XP_020955819.1 (thioredoxin domain-containing protein 5), Sus scrofa

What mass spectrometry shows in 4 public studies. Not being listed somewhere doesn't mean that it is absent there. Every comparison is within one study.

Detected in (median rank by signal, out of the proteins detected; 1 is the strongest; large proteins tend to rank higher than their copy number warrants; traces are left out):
- maxillary alveolar bone; no. 120 of 430 (1 study)
- mandibular alveolar bone; no. 150 of 400 (1 study)
- muscle satellite cells; no. 600 of 2700 (1 study)
- skeletal muscle; no. 670 of 1800 (2 studies, 630 to 700)
- skeletal muscle (thigh); no. 750 of 1700 (1 study)
- skeletal muscle (upper arm); no. 720 of 1600 (1 study)
- heart; no. 1100 of 1700 (1 study)